# Cricetulus griseus I79_007777, Leucine-rich repeat-containing protein 59

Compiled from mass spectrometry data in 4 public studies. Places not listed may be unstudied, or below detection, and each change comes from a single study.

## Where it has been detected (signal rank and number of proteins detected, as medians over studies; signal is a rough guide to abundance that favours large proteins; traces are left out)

• CHO-K1GS cells  #60 of 4700 (1 study)
• CHO-K1 cells  #130 of 4400 (3 studies, 110 to 550)

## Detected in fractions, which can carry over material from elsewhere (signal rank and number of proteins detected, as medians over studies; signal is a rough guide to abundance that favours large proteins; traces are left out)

• CHO cells, subcellular fractions pooled  #160 of 4600 (1 study)